== Somatotropin (Gh1) in Mus musculus ==

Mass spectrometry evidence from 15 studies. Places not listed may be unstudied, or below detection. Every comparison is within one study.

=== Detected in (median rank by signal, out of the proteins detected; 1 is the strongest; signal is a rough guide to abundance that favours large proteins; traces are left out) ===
* circle of Willis: rank 340 of 4000 (1 study)
* blood plasma: rank 690 of 2400 (1 study)
* urine: rank 700 of 1300 (2 studies, 340 to 1100)
* cerebrospinal fluid: rank 990 of 1900 (1 study)
* hippocampus: rank 2700 of 4700 (4 studies, 770 to 3100)
* cerebral cortex: rank 3500 of 5900 (2 studies, 3400 to 3600)
* kidney: rank 4600 of 8700 (2 studies, 2200 to 7000)
* liver: rank 7100 of 11000 (1 study)

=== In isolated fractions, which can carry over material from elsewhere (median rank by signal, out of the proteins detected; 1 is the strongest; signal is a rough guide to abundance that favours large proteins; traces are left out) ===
* brain microvessels, microvascular fragments: rank 870 of 9100 (1 study)
* brain, mitochondria: rank 600 of 2400 (1 study)